## Aspartate--tRNA(Asp/Asn) ligase (aspS), Rhizobium favelukesii [W6RRV5]

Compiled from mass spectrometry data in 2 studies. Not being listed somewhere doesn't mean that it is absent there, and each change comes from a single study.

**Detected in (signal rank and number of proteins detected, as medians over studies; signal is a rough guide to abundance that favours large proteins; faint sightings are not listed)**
  cultured cells; #340 of 3300 (1 study)

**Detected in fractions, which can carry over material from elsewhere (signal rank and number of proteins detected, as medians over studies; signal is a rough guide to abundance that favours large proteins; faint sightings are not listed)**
  cultured cells, cytosol; #140 of 1800 (1 study)
  cultured cells, culture medium; #260 of 1000 (1 study)